Title: Proteins co-purifying with FLAG-tagged CLPX from human Flp-In T-REx 293 cells

CLPX is the AAA+ unfoldase of the mitochondrial matrix protease ClpXP. It recognises and unfolds substrates and feeds them to the proteolytic subunit CLPP. FLAG-tagged CLPX was induced with doxycycline in HEK293-derived Flp-In T-REx cells whose own CLPX gene had been deleted, then pulled down with anti-FLAG beads and eluted with FLAG peptide. The control was a FLAG-tagged luciferase sent to the mitochondrial matrix by the ornithine transcarbamylase transit peptide, pulled down the same way from the parental cells.

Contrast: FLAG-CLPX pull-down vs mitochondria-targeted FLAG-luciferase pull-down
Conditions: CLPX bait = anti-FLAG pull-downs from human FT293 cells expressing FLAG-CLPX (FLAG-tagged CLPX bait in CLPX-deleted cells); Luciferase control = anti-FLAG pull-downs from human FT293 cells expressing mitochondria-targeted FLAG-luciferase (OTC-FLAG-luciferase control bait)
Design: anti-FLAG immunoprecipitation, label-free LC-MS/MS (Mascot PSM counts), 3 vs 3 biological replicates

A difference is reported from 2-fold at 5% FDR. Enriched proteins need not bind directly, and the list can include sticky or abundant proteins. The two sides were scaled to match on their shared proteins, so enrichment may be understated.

Of 738 proteins tested, 6 were enriched.

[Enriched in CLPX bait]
gene	protein id	protein name	factor	consistent replicates
CLPX	O76031	ATP-dependent clpX-like chaperone, mitochondrial	630x	3/3

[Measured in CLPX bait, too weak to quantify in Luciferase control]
symbol	accession	description	replicates detected
POLDIP2	Q9Y2S7	Polymerase delta-interacting protein 2	3/3
CLPP	Q16740	ATP-dependent Clp protease proteolytic subunit, mitochondrial	3/3
PYCR2	Q96C36	Pyrroline-5-carboxylate reductase 2	3/3
ETFA	P13804	Electron transfer flavoprotein subunit alpha, mitochondrial	3/3
SFXN1	Q9H9B4	Sideroflexin-1	3/3

The proteolytic partner CLPP and the reported CLPX binder POLDIP2 were found only with the CLPX bait, along with the mitochondrial proteins PYCR2, ETFA and sideroflexin-1.